== MRPL9 – mitochondrial ribosomal protein L9, Sus scrofa [A0A5G2R793] ==

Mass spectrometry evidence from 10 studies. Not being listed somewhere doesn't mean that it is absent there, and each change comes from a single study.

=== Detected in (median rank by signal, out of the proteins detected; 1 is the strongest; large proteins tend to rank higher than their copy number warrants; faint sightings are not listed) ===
- liver | no. 360 of 5600 (1 study)
- duodenum | no. 1100 of 3500 (1 study)
- cecum | no. 1200 of 3500 (1 study)
- anterior pituitary cells | no. 1600 of 6400 (1 study)
- pancreatic ductal organoids | no. 1800 of 8300 (1 study)
- left ventricle | no. 1500 of 5000 (1 study)
- right ventricle | no. 1700 of 5000 (1 study)
- kidney | no. 1600 of 3300 (1 study)
- left atrium | no. 2300 of 5200 (1 study)
- proximal colon | no. 1900 of 3500 (1 study)
- pancreas | no. 2700 of 6900 (1 study)
- right atrium | no. 2400 of 5200 (1 study)
- distal colon | no. 2000 of 3200 (1 study)
- ileum | no. 2200 of 3300 (1 study)
- endometrium | no. 2700 of 5100 (1 study)
- longissimus dorsi muscle | no. 3400 of 5100 (1 study)
- lung | no. 4300 of 6100 (1 study)

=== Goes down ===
- 6 months vs 0 months old, small-body Lijiang pigs, in longissimus dorsi muscle of small-body Lijiang pigs: 2.9× (n=3)